## Caenorhabditis elegans esyt-2, Extended SYnapTotagmin homolog

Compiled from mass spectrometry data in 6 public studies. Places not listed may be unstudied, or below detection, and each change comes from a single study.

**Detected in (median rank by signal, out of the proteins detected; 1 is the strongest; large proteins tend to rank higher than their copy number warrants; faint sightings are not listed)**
  young adult; no. 3100 of 5200 (2 studies, 2700 to 3500)
  whole animal; no. 3400 of 5500 (2 studies, 2900 to 3900)

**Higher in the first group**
  adult day 12 vs adult day 2, both control RNAi — whole adult Caenorhabditis elegans worms fed E. coli HT115 — 1.7x (n=5)

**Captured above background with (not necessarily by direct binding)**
  UFD-3 TurboID pull-down vs no TurboID control — streptavidin pull-downs from Caenorhabditis elegans worms — 6x (n=3)
  SUTU-7::TurboID pull-down vs rab-3 promoter TurboID control pull-down — streptavidin pull-downs from whole-worm lysates of Caenorhabditis elegans — 5.3x (n=3)